== Putative heat shock protein (CTHT_0021290) in Chaetomium thermophilum [G0S8C8] ==

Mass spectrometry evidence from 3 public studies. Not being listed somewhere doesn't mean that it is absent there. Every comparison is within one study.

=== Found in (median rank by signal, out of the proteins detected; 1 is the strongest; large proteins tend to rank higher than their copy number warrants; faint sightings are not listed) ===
* mycelium; #960 of 3700 (1 study)
* cultured cells; #2400 of 5000 (1 study)

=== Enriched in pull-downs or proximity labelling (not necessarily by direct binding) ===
* Naa15 pull-down vs untagged wild-type control [IgG-Sepharose TAP pull-outs from mycelium of Chaetomium thermophilum]: 3.3-fold (n=3)